## Danio rerio sdcbp2 – Sdcbp protein [Q803J6]

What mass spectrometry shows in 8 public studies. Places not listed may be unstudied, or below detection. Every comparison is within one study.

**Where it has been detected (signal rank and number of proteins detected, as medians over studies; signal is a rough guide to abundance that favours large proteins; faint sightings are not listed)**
- PAC2 cells | #160 of 6400 (1 study)
- liver | #780 of 5200 (1 study)
- ventricle | #1200 of 5000 (1 study)
- atrium | #1300 of 5300 (1 study)
- heart atrium | #550 of 830 (1 study)
- eye | #1100 of 2700 (1 study)
- sperm | #1700 of 4700 (1 study)
- larval trunk | #2100 of 5700 (1 study)

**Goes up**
- whole eyes of adult zebrafish; bbs1 knockout vs wild type: 1.8x (n=4)

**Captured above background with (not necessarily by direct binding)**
- BONCAT (DBCO-agarose click) pull-downs from whole zebrafish larvae; AHA-labeled (4 mM, 48 h) vs unlabeled control: quantified only in AHA 48 h (n=3)